Title: Arabidopsis thaliana At2g47710 Adenine nucleotide alpha hydrolases-like superfamily protein

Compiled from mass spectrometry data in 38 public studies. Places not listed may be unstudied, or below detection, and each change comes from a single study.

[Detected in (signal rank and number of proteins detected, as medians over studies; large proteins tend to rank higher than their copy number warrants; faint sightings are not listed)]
seed — #680 of 4400 (2 studies, 590 to 770)
rosette — #840 of 3100 (4 studies, 710 to 1300)
leaf — #930 of 2800 (9 studies, middle half 820 to 1600)
seedling — #1500 of 4900 (10 studies, middle half 1300 to 2300)
root — #1800 of 7100 (4 studies, 1300 to 2500)
shoot — #1800 of 6000 (3 studies, 1500 to 1900)
whole plant — #2100 of 4600 (5 studies, 1400 to 2600)
seedling (Arabidopsis thaliana with Actinacidiphila bryophytorum) — #1600 of 2400 (1 study)
cell suspension culture — #2900 of 4800 (1 study)

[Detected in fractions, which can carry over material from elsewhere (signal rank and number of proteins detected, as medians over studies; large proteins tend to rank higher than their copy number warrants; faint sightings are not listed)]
seed, polysomes — #820 of 6400 (1 study)
cultured cells, clathrin-coated vesicles — #880 of 3400 (1 study)
seed, monosomes — #1200 of 6300 (1 study)

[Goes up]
24 h white light vs 0 h (etiolated) — whole seedlings of Arabidopsis thaliana Col-0 grown 3 days in the dark — 6.6× (n=3)
48 h white light vs 0 h (etiolated) — whole seedlings of Arabidopsis thaliana Col-0 grown 3 days in the dark — 8.9× (n=3)
72 h white light vs 0 h (etiolated) — whole seedlings of Arabidopsis thaliana Col-0 grown 3 days in the dark — 8× (n=3)
96 h white light vs 0 h (etiolated) — whole seedlings of Arabidopsis thaliana Col-0 grown 3 days in the dark — 8.3× (n=3)
heterozygous uS10c deletion vs wild type — 3-day-old Arabidopsis thaliana seedlings — 3.7× (n=3)
150 mM NaCl for 2 days vs untreated, in Col-0 — seedlings of Arabidopsis thaliana Col-0 — 1.6× (n=3)
nitrogen starvation vs control with nitrogen, in atg5 knockout — Arabidopsis thaliana plants — 3.3× (n=4)
nitrogen starvation vs control with nitrogen, in atg7 knockout — Arabidopsis thaliana plants — 2.4× (n=4)
nitrogen starvation vs control with nitrogen, in atg8 nine-gene mutant — Arabidopsis thaliana plants — 1.7× (n=4)

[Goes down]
10 mM KNO3 vs 1 mM KNO3, in Col-0 wild type — roots of 11-day-old Arabidopsis thaliana seedlings — 1.9× (n=4)
10 mM KNO3 vs 1 mM KNO3, in anac mutant — roots of 11-day-old Arabidopsis thaliana seedlings — 1.7× (n=3)
carbon starvation vs control with carbon — Arabidopsis thaliana Col-0 plants — 1.7× (n=4)
carbon starvation vs control with carbon, in atg8 nine-gene mutant — Arabidopsis thaliana plants — 1.5× (n=4)